## EF_2928 (tetrahydrofolate synthase) in Enterococcus faecalis

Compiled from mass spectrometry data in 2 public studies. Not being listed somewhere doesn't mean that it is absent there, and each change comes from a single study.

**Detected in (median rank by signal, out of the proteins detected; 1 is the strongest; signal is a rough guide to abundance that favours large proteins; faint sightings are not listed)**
- cultured cells | rank 940 of 1700 (1 study)

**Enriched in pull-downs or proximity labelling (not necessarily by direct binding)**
- probe-labelled Enterococcus faecalis V583 cells, avidin pull-down; probe A-PM-P1 50 µM vs DMSO: 2.7-fold (n=3)
- probe-labelled Enterococcus faecalis V583 cells, avidin pull-down; probe A-PM-P2 50 µM vs DMSO: 2.7-fold (n=4)